Caenorhabditis elegans xrn-2 – 5'-3' exoribonuclease 2 homolog

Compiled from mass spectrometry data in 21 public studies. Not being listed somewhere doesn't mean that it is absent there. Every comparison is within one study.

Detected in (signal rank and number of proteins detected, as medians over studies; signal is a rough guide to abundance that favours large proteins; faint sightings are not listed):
• young adult | #1400 of 5200 (2 studies, 1200 to 1500)
• larva | #1200 of 3300 (1 study)
• whole animal | #1600 of 5000 (3 studies, 1500 to 1900)
• dauer larva | #1500 of 3100 (1 study)
• gravid adult | #1600 of 3400 (1 study)
• L4 larva | #2300 of 6000 (1 study)
• whole organism | #2100 of 4100 (6 studies, 940 to 2700)
• gonad | #1700 of 2500 (1 study)
• whole body | #2600 of 5200 (6 studies, 2000 to 3200)

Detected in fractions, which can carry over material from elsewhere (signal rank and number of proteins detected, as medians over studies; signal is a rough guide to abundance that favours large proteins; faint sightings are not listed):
• L4 larva, mitochondria | #1700 of 5900 (1 study)

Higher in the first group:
• insoluble fraction of lysate from non-synchronized hsp-17 deletion Caenorhabditis elegans heated at 37 °C; added Hsp16.2 vs no added chaperone: 1.9x (n=4)

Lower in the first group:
• soluble fraction of lysate from non-synchronized hsp-17 deletion Caenorhabditis elegans heated at 37 °C; added Hsp17 vs no added chaperone: 1.7x (n=4)
• whole adult C. elegans worms; day 5 vs day 1 of adulthood, wild type: 1.5x (n=4)

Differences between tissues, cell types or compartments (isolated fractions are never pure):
• Caenorhabditis elegans; gonad vs intestine, tissue pooled from five worms: 5.3x higher (n=4)